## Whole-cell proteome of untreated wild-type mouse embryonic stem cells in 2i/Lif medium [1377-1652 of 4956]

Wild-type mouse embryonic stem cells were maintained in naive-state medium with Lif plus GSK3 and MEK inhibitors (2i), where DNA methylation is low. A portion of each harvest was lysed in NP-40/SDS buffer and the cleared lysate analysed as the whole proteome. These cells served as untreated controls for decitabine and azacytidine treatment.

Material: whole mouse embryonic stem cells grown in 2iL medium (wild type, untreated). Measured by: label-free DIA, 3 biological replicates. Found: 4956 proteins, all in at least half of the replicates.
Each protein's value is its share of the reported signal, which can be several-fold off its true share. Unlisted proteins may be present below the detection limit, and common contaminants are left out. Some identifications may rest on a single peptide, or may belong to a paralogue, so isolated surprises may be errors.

| gene | description | share (%) | detected in |
| --- | --- | --- | --- |
| Ogdhl | 2-oxoglutarate dehydrogenase-like, mitochondrial | 0.012 | 3/3 |
| Plk1 | Serine/threonine-protein kinase PLK1 | 0.012 | 3/3 |
| Znf598 | E3 ubiquitin-protein ligase ZNF598 | 0.012 | 3/3 |
| Dennd2b | DENN domain-containing protein 2B | 0.012 | 2/3 |
| Sbno1 | Protein strawberry notch homolog 1 | 0.012 | 3/3 |
| Srsf5 | Serine/arginine-rich splicing factor 5 | 0.012 | 3/3 |
| Dnttip2 | Deoxynucleotidyltransferase terminal-interacting protein 2 | 0.012 | 3/3 |
| Ghitm | Growth hormone-inducible transmembrane protein | 0.012 | 3/3 |
| Klhdc4 | Kelch domain-containing protein 4 | 0.012 | 3/3 |
| LRWD1 | Leucine-rich repeat and WD repeat-containing protein 1 | 0.012 | 3/3 |
| Rrbp1 | Ribosome-binding protein 1 | 0.012 | 3/3 |
| Gss | Glutathione synthetase | 0.012 | 3/3 |
| Aldh18a1 | Delta-1-pyrroline-5-carboxylate synthase | 0.012 | 3/3 |
| Napg | Gamma-soluble NSF attachment protein | 0.012 | 3/3 |
| Ddx49 | Probable ATP-dependent RNA helicase DDX49 | 0.012 | 3/3 |
| Pals2 | Protein PALS2 | 0.012 | 3/3 |
| Fip1l1 | Pre-mRNA 3'-end-processing factor FIP1 | 0.012 | 3/3 |
| Cmpk1 | UMP-CMP kinase | 0.012 | 3/3 |
| Mical1 | [F-actin]-monooxygenase MICAL1 | 0.012 | 3/3 |
| Supt4h1a/Supt4h1b | Transcription elongation factor SPT4-A | 0.012 | 3/3 |
| Ccdc86 | Coiled-coil domain-containing protein 86 | 0.012 | 3/3 |
| Mtx1 | Metaxin-1 | 0.012 | 3/3 |
| Rnpep | Aminopeptidase B | 0.012 | 3/3 |
| Atp5mj | ATP synthase F(0) complex subunit j, mitochondrial | 0.012 | 3/3 |
| Tra2a | Transformer-2 protein homolog alpha | 0.012 | 3/3 |
| Srsf10 | Serine/arginine-rich splicing factor 10 | 0.012 | 3/3 |
| Morc3 | MORC family CW-type zinc finger protein 3 | 0.012 | 3/3 |
| Myg1 | MYG1 exonuclease | 0.012 | 3/3 |
| Slc7a1 | High affinity cationic amino acid transporter 1 | 0.012 | 3/3 |
| Coa3 | Cytochrome c oxidase assembly factor 3 homolog, mitochondrial | 0.012 | 3/3 |
| Srsf11 | Serine and arginine-rich splicing factor 11 | 0.012 | 3/3 |
| Adsl | Adenylosuccinate lyase | 0.012 | 3/3 |
| Ndufa13 | NADH dehydrogenase [ubiquinone] 1 alpha subcomplex subunit 13 | 0.012 | 3/3 |
| Naa35 | N-alpha-acetyltransferase 35, NatC auxiliary subunit | 0.012 | 3/3 |
| Gdi1 | Rab GDP dissociation inhibitor alpha | 0.012 | 3/3 |
| Ckap5 | Cytoskeleton-associated protein 5 | 0.012 | 3/3 |
| Pcmt1 | Protein-L-isoaspartate(D-aspartate) O-methyltransferase | 0.012 | 3/3 |
| Ulk1 | Serine/threonine-protein kinase ULK1 | 0.012 | 3/3 |
| Ptpn23 | Tyrosine-protein phosphatase non-receptor type 23 | 0.012 | 3/3 |
| Cbx3 | Chromobox protein homolog 3 | 0.012 | 3/3 |
| Gnl3l | Guanine nucleotide-binding protein-like 3-like protein | 0.012 | 3/3 |
| Pbdc1 | Protein PBDC1 | 0.012 | 3/3 |
| Bckdha | 2-oxoisovalerate dehydrogenase subunit alpha, mitochondrial | 0.012 | 3/3 |
| Afg3l1 | Mitochondrial inner membrane m-AAA protease component AFG3L1 | 0.012 | 3/3 |
| Abracl | Costars family protein ABRACL | 0.012 | 3/3 |
| Aimp2 | Aminoacyl tRNA synthase complex-interacting multifunctional protein 2 | 0.012 | 3/3 |
| Rbx1 | E3 ubiquitin-protein ligase RBX1 | 0.012 | 3/3 |
| Kat7 | Histone acetyltransferase KAT7 | 0.012 | 3/3 |
| Atp6v1h | V-type proton ATPase subunit H | 0.012 | 3/3 |
| Klc4 | Kinesin light chain 4 | 0.012 | 3/3 |
| Nrdc | Nardilysin | 0.012 | 3/3 |
| Pls3 | Plastin-3 | 0.012 | 3/3 |
| Wdr70 | WD repeat-containing protein 70 | 0.012 | 3/3 |
| Erh | Enhancer of rudimentary homolog | 0.012 | 3/3 |
| Ptgr1 | Prostaglandin reductase 1 | 0.012 | 3/3 |
| Psmd9 | 26S proteasome non-ATPase regulatory subunit 9 | 0.012 | 3/3 |
| Poldip2 | Polymerase delta-interacting protein 2 | 0.012 | 3/3 |
| Pcm1 | Pericentriolar material 1 protein | 0.012 | 3/3 |
| Sde2 | Splicing regulator SDE2 | 0.012 | 3/3 |
| Elac2 | Zinc phosphodiesterase ELAC protein 2 | 0.012 | 3/3 |
| Acp1 | Low molecular weight phosphotyrosine protein phosphatase | 0.012 | 3/3 |
| Cdca8 | Borealin | 0.012 | 3/3 |
| Slc25a20 | Mitochondrial carnitine/acylcarnitine carrier protein | 0.012 | 3/3 |
| Ago2 | Protein argonaute-2 | 0.011 | 3/3 |
| Lin28a | Protein lin-28 homolog A | 0.011 | 3/3 |
| Strbp | Spermatid perinuclear RNA-binding protein | 0.011 | 3/3 |
| Aurkb | Aurora kinase B | 0.011 | 3/3 |
| Comt | Catechol O-methyltransferase | 0.011 | 3/3 |
| Dld | Dihydrolipoyl dehydrogenase, mitochondrial | 0.011 | 3/3 |
| Ppp2r1b | Serine/threonine-protein phosphatase 2A 65 kDa regulatory subunit A beta isoform | 0.011 | 3/3 |
| Csnk2a2 | Casein kinase II subunit alpha' | 0.011 | 3/3 |
| Ap2a2 | AP-2 complex subunit alpha-2 | 0.011 | 3/3 |
| Nup188 | Nucleoporin NUP188 | 0.011 | 3/3 |
| Cdc23 | Cell division cycle protein 23 homolog | 0.011 | 3/3 |
| Syngr1 | Synaptogyrin-1 | 0.011 | 3/3 |
| Myo1b | Unconventional myosin-Ib | 0.011 | 3/3 |
| Nono | Non-POU domain-containing octamer-binding protein | 0.011 | 3/3 |
| Cog4 | Conserved oligomeric Golgi complex subunit 4 | 0.011 | 3/3 |
| Rnf114 | E3 ubiquitin-protein ligase RNF114 | 0.011 | 3/3 |
| Emc3 | ER membrane protein complex subunit 3 | 0.011 | 2/3 |
| Csrp2 | Cysteine and glycine-rich protein 2 | 0.011 | 3/3 |
| Dnaaf5 | Dynein axonemal assembly factor 5 | 0.011 | 3/3 |
| Foxp2 | Forkhead box P2 | 0.011 | 3/3 |
| Prdx3 | Thioredoxin-dependent peroxide reductase, mitochondrial | 0.011 | 3/3 |
| Cbr3 | Carbonyl reductase [NADPH] 3 | 0.011 | 3/3 |
| Dnajc13 | DnaJ heat shock protein family (Hsp40) member C13 | 0.011 | 3/3 |
| Akap8 | A-kinase anchor protein 8 | 0.011 | 3/3 |
| Golm1 | Golgi membrane protein 1 | 0.011 | 3/3 |
| Trappc13 | Trafficking protein particle complex subunit 13 | 0.011 | 2/3 |
| Nhlrc2 | NHL repeat-containing protein 2 | 0.011 | 3/3 |
| Itgb1 | Integrin beta-1 | 0.011 | 3/3 |
| Ddx56 | Probable ATP-dependent RNA helicase DDX56 | 0.011 | 3/3 |
| Gfpt1 | Glutamine--fructose-6-phosphate aminotransferase [isomerizing] 1 | 0.011 | 3/3 |
| Rrp1 | Ribosomal RNA processing protein 1 homolog A | 0.011 | 3/3 |
| Bcas3 | BCAS3 microtubule associated cell migration factor | 0.011 | 3/3 |
| Wipi2 | WD repeat domain phosphoinositide-interacting protein 2 | 0.011 | 3/3 |
| Park7 | Parkinson disease protein 7 homolog | 0.011 | 3/3 |
| Asah1 | Acid ceramidase | 0.011 | 3/3 |
| Mrps28 | Small ribosomal subunit protein bS1m | 0.011 | 3/3 |
| Rps6ka1 | Ribosomal protein S6 kinase alpha-1 | 0.011 | 3/3 |
| Edc3 | Enhancer of mRNA-decapping protein 3 | 0.011 | 3/3 |
| Orc1 | Origin recognition complex subunit 1 | 0.011 | 3/3 |
| Necap1 | Adaptin ear-binding coat-associated protein 1 | 0.011 | 3/3 |
| Ide |  | 0.011 | 3/3 |
| Mtmr7 | Phosphatidylinositol-3-phosphate phosphatase MTMR7 | 0.011 | 3/3 |
| Stub1 | E3 ubiquitin-protein ligase CHIP | 0.011 | 3/3 |
| Anxa11 | Annexin A11 | 0.011 | 3/3 |
| Tacc3 | Transforming acidic coiled-coil-containing protein 3 | 0.011 | 3/3 |
| Grb2 | Growth factor receptor-bound protein 2 | 0.011 | 3/3 |
| Eef1e1 | Eukaryotic translation elongation factor 1 epsilon-1 | 0.011 | 3/3 |
| Ncoa5 | Nuclear receptor coactivator 5 | 0.011 | 3/3 |
| Ark2n | Arkadia (RNF111) N-terminal like PKA signaling regulator 2N | 0.011 | 3/3 |
| Plekha7 | Pleckstrin homology domain-containing family A member 7 | 0.011 | 3/3 |
| Gmfb | Glia maturation factor beta | 0.011 | 3/3 |
| Poglut1 | Protein O-glucosyltransferase 1 | 0.011 | 3/3 |
| Cd2ap | CD2-associated protein | 0.011 | 3/3 |
| Fabp3 | Fatty acid-binding protein, heart | 0.011 | 3/3 |
| Ctsb | Cathepsin B | 0.011 | 3/3 |
| Clint1 | Clathrin interactor 1 | 0.011 | 3/3 |
| Atad2b | ATPase family, AAA domain containing 2B | 0.011 | 3/3 |
| Maoa | Amine oxidase [flavin-containing] A | 0.011 | 2/3 |
| Derl1 | Derlin-1 | 0.011 | 3/3 |
| Skp1 | S-phase kinase-associated protein 1 | 0.011 | 3/3 |
| Ipo11 | Importin-11 | 0.011 | 3/3 |
| Tango6 | Transport and Golgi organization protein 6 homolog | 0.011 | 3/3 |
| Copg2 | Coatomer subunit gamma-2 | 0.011 | 3/3 |
| Ppig | Peptidyl-prolyl cis-trans isomerase G | 0.011 | 3/3 |
| Dnajc21 | DnaJ homolog subfamily C member 21 | 0.011 | 3/3 |
| Ankmy2 | Ankyrin repeat and MYND domain-containing protein 2 | 0.011 | 2/3 |
| Kif20a | Kinesin-like protein KIF20A | 0.011 | 3/3 |
| Atp6v0d1 | V-type proton ATPase subunit d 1 | 0.011 | 3/3 |
| Riok1 | Serine/threonine-protein kinase RIO1 | 0.011 | 2/3 |
| Cyp51a1 | Lanosterol 14-alpha demethylase | 0.011 | 3/3 |
| Pou5f1 | POU domain, class 5, transcription factor 1 | 0.011 | 3/3 |
| Twf1 | Twinfilin-1 | 0.011 | 3/3 |
| Thoc6 | THO complex subunit 6 homolog | 0.011 | 3/3 |
| Nt5dc2 | 5'-nucleotidase domain containing 2 | 0.011 | 3/3 |
| Exosc9 | Exosome complex component RRP45 | 0.011 | 3/3 |
| Ttll4 | Tubulin monoglutamylase TTLL4 | 0.011 | 2/3 |
| Imp3 | U3 small nucleolar ribonucleoprotein protein IMP3 | 0.011 | 3/3 |
| Plec | Plectin | 0.011 | 3/3 |
| Ovca2 | Esterase OVCA2 | 0.011 | 3/3 |
| Lrpap1 | Alpha-2-macroglobulin receptor-associated protein | 0.011 | 3/3 |
| Nudcd1 | NudC domain-containing protein 1 | 0.011 | 3/3 |
| Apip | Methylthioribulose-1-phosphate dehydratase | 0.011 | 3/3 |
| Max | Protein max | 0.011 | 3/3 |
| Sec23b | Protein transport protein Sec23B | 0.011 | 3/3 |
| Sacm1l | Phosphatidylinositol-3-phosphatase SAC1 | 0.011 | 3/3 |
| Dhrs7b | Dehydrogenase/reductase SDR family member 7B | 0.011 | 3/3 |
| Ppp6c | Serine/threonine-protein phosphatase 6 catalytic subunit | 0.011 | 3/3 |
| Ncstn | Nicastrin | 0.011 | 3/3 |
| Usp7 | Ubiquitin carboxyl-terminal hydrolase 7 | 0.011 | 3/3 |
| Nusap1 | Nucleolar and spindle-associated protein 1 | 0.011 | 3/3 |
| Ipo9 | Importin-9 | 0.011 | 3/3 |
| Cep55 | Centrosomal protein of 55 kDa | 0.011 | 3/3 |
| Glg1 | Golgi apparatus protein 1 | 0.011 | 3/3 |
| Alyreffm1 | Aly/REF export factor family member 1 | 0.011 | 3/3 |
| Srp72 | Signal recognition particle subunit SRP72 | 0.011 | 3/3 |
| Mrpl4 | Large ribosomal subunit protein uL4m | 0.011 | 3/3 |
| Ezr | Ezrin | 0.011 | 3/3 |
| Prrc2a | Protein PRRC2A | 0.011 | 3/3 |
| Gnl3 | Guanine nucleotide-binding protein-like 3 | 0.011 | 3/3 |
| Hspa14 | Heat shock 70 kDa protein 14 | 0.011 | 3/3 |
| Rbm26 | RNA-binding protein 26 | 0.011 | 3/3 |
| Srpk1 | SRSF protein kinase 1 | 0.011 | 3/3 |
| Zcchc8 | Zinc finger CCHC domain-containing protein 8 | 0.011 | 3/3 |
| Gemin4 | Gem (Nuclear organelle) associated protein 4 | 0.011 | 3/3 |
| Ube2v1 | Ubiquitin-conjugating enzyme E2 variant 1 | 0.011 | 2/3 |
| Virma | Protein virilizer homolog | 0.011 | 3/3 |
| Znf428 | Zinc finger protein 428 | 0.01 | 3/3 |
| Psme1 | Proteasome activator complex subunit 1 | 0.01 | 3/3 |
| Aatf | Protein AATF | 0.01 | 3/3 |
| Polr1e | DNA-directed RNA polymerase I subunit RPA49 | 0.01 | 3/3 |
| Pecam1 | Platelet endothelial cell adhesion molecule | 0.01 | 3/3 |
| Osgep | tRNA N6-adenosine threonylcarbamoyltransferase | 0.01 | 3/3 |
| Bclaf1 | Bcl-2-associated transcription factor 1 | 0.01 | 3/3 |
| Prkag1 | 5'-AMP-activated protein kinase subunit gamma-1 | 0.01 | 3/3 |
| Gabpa | GA-binding protein alpha chain | 0.01 | 3/3 |
| Mrps5 | Small ribosomal subunit protein uS5m | 0.01 | 3/3 |
| Abcb7 | Iron-sulfur clusters transporter ABCB7, mitochondrial | 0.01 | 3/3 |
| Dnaja3 | DnaJ homolog subfamily A member 3, mitochondrial | 0.01 | 3/3 |
| Thoc2 | THO complex subunit 2 | 0.01 | 3/3 |
| Capns1 | Calpain small subunit 1 | 0.01 | 3/3 |
| Wdr5 | WD repeat-containing protein 5 | 0.01 | 3/3 |
| Ptbp3 | Polypyrimidine tract-binding protein 3 | 0.01 | 3/3 |
| Tbcd | Tubulin-specific chaperone D | 0.01 | 3/3 |
| Coasy | Bifunctional coenzyme A synthase | 0.01 | 3/3 |
| Lsm6 | U6 snRNA-associated Sm-like protein LSm6 | 0.01 | 3/3 |
| Prkar1a | cAMP-dependent protein kinase type I-alpha regulatory subunit | 0.01 | 3/3 |
| Ncbp2 | Nuclear cap-binding protein subunit 2 | 0.01 | 3/3 |
| Ddx52 | Probable ATP-dependent RNA helicase DDX52 | 0.01 | 3/3 |
| Mcts1 | Malignant T-cell-amplified sequence 1 | 0.01 | 3/3 |
| Psmg2 | Proteasome assembly chaperone 2 | 0.01 | 3/3 |
| Adat3 | Probable inactive tRNA-specific adenosine deaminase-like protein 3 | 0.01 | 3/3 |
| Gigyf2 | GRB10-interacting GYF protein 2 | 0.01 | 3/3 |
| Cryz | Quinone oxidoreductase | 0.01 | 2/3 |
| Nae1 | NEDD8-activating enzyme E1 regulatory subunit | 0.01 | 3/3 |
| Tns3 | Tensin-3 | 0.01 | 3/3 |
| Gtf2e2 | General transcription factor IIE subunit 2 | 0.01 | 3/3 |
| Prkaa1 | 5'-AMP-activated protein kinase catalytic subunit alpha-1 | 0.01 | 3/3 |
| Emd | Emerin | 0.01 | 3/3 |
| Eif2b5 | Translation initiation factor eIF2B subunit epsilon | 0.01 | 3/3 |
| Napa | Alpha-soluble NSF attachment protein | 0.01 | 3/3 |
| Elavl2 | ELAV-like protein 2 | 0.01 | 3/3 |
| Tmem214 | Transmembrane protein 214 | 0.01 | 3/3 |
| Sdad1 | Protein SDA1 homolog | 0.01 | 3/3 |
| Txlna | Alpha-taxilin | 0.01 | 3/3 |
| Camsap3 | Calmodulin-regulated spectrin-associated protein 3 | 0.01 | 3/3 |
| Ranbp10 | Ran-binding protein 10 | 0.01 | 3/3 |
| Dido1 | Death-inducer obliterator 1 | 0.01 | 3/3 |
| Dna2 | DNA replication ATP-dependent helicase/nuclease DNA2 | 0.01 | 3/3 |
| Gsk3b | Glycogen synthase kinase-3 beta | 0.01 | 3/3 |
| Tmem230 | Transmembrane protein 230 | 0.01 | 3/3 |
| Ttn | Titin | 0.01 | 3/3 |
| Nsmce3 | Non-structural maintenance of chromosomes element 3 homolog | 0.01 | 3/3 |
| Bckdhb | 2-oxoisovalerate dehydrogenase subunit beta, mitochondrial | 0.01 | 3/3 |
| Srpk2 | SRSF protein kinase 2 | 0.01 | 3/3 |
| Wdr75 | WD repeat-containing protein 75 | 0.01 | 3/3 |
| Zc3h11a | Zinc finger CCCH domain-containing protein 11A | 0.01 | 3/3 |
| Dera | Deoxyribose-phosphate aldolase | 0.01 | 3/3 |
| Srp9 | Signal recognition particle 9 kDa protein | 0.01 | 3/3 |
| Xrcc1 | DNA repair protein XRCC1 | 0.01 | 3/3 |
| Aifm1 | Apoptosis-inducing factor 1, mitochondrial | 0.01 | 3/3 |
| Ptms | Parathymosin | 0.01 | 3/3 |
| Nol8 | Nucleolar protein 8 | 0.01 | 3/3 |
| Ndufa9 | NADH dehydrogenase [ubiquinone] 1 alpha subcomplex subunit 9, mitochondrial | 0.01 | 3/3 |
| Txndc5 | Thioredoxin domain-containing protein 5 | 0.01 | 3/3 |
| Prpf38a | Pre-mRNA-splicing factor 38A | 0.01 | 3/3 |
| Mrpl19 | Large ribosomal subunit protein bL19m | 0.01 | 3/3 |
| Psmd8 | 26S proteasome non-ATPase regulatory subunit 8 | 0.01 | 3/3 |
| Sumf2 | Inactive C-alpha-formylglycine-generating enzyme 2 | 0.01 | 3/3 |
| Wdr46 | WD repeat-containing protein 46 | 0.01 | 3/3 |
| Incenp | Inner centromere protein | 0.01 | 3/3 |
| Pola2 | DNA polymerase alpha subunit B | 0.01 | 3/3 |
| Psmc3ip | Homologous-pairing protein 2 homolog | 0.01 | 3/3 |
| Cul5 | Cullin-5 | 0.01 | 3/3 |
| Spag5 | Sperm-associated antigen 5 | 0.01 | 3/3 |
| Nup214 | Nuclear pore complex protein Nup214 | 0.01 | 3/3 |
| Nup37 | Nucleoporin Nup37 | 0.01 | 3/3 |
| Cyb5b | Cytochrome b5 type B | 0.01 | 3/3 |
| Tomm70 | Mitochondrial import receptor subunit TOM70 | 0.01 | 3/3 |
| Mvp | Major vault protein | 0.01 | 3/3 |
| Tubg1 | Tubulin gamma-1 chain | 0.01 | 3/3 |
| Lyar | Cell growth-regulating nucleolar protein | 0.0099 | 3/3 |
| Acad9 | Complex I assembly factor ACAD9, mitochondrial | 0.0099 | 3/3 |
| Sec62 | Translocation protein SEC62 | 0.0099 | 3/3 |
| Pds5b | Sister chromatid cohesion protein PDS5 homolog B | 0.0099 | 3/3 |
| Mrpl24 | Large ribosomal subunit protein uL24m | 0.0099 | 3/3 |
| Dync1li2 | Cytoplasmic dynein 1 light intermediate chain 2 | 0.0099 | 3/3 |
| Gnpda1 | Glucosamine-6-phosphate deaminase 1 | 0.0099 | 3/3 |
| Pitpnb | Phosphatidylinositol transfer protein beta isoform | 0.0099 | 3/3 |
| Tbrg4 | FAST kinase domain-containing protein 4 | 0.0099 | 3/3 |
| Cobl | Protein cordon-bleu | 0.0099 | 3/3 |
| Kdm5b | Lysine-specific demethylase 5B | 0.0099 | 3/3 |
| Igf2bp3 | Insulin-like growth factor 2 mRNA-binding protein 3 | 0.0099 | 3/3 |
| Pnpla6 | Patatin-like phospholipase domain-containing protein 6 | 0.0099 | 3/3 |
| Rbbp5 | Retinoblastoma-binding protein 5 | 0.0099 | 3/3 |
| Mtatp8 | ATP synthase F(0) complex subunit 8 | 0.0099 | 3/3 |
| Cox5b | Cytochrome c oxidase subunit 5B, mitochondrial | 0.0099 | 3/3 |
| G6pdx | Glucose-6-phosphate 1-dehydrogenase X | 0.0099 | 3/3 |
| Rabl3 | Rab-like protein 3 | 0.0099 | 2/3 |
| Cpne3 | Copine-3 | 0.0099 | 3/3 |
| Cnot9 | CCR4-NOT transcription complex subunit 9 | 0.0099 | 3/3 |
| Cul1 | Cullin-1 | 0.0098 | 2/3 |
| Gna11 | Guanine nucleotide-binding protein subunit alpha-11 | 0.0098 | 3/3 |
| Chchd3 | MICOS complex subunit Mic19 | 0.0098 | 3/3 |
| Lamc1 | Laminin subunit gamma-1 | 0.0098 | 3/3 |
| Washc1 | WASH complex subunit 1 | 0.0098 | 2/3 |
| Kif22 | Kinesin-like protein KIF22 | 0.0098 | 3/3 |
| Pak4 | Serine/threonine-protein kinase PAK 4 | 0.0098 | 3/3 |
| Tbc1d5 | TBC1 domain family member 5 | 0.0098 | 2/3 |
| Naa40 | N-alpha-acetyltransferase 40 | 0.0098 | 3/3 |
| Atpaf1 | ATP synthase mitochondrial F1 complex assembly factor 1 | 0.0098 | 2/3 |
| Chmp7 | Charged multivesicular body protein 7 | 0.0098 | 3/3 |
| Smarcad1 | SWI/SNF-related matrix-associated actin-dependent regulator of chromatin subfamily A containing DEAD/H box 1 | 0.0098 | 3/3 |
| Rexo4 | RNA exonuclease 4 | 0.0098 | 3/3 |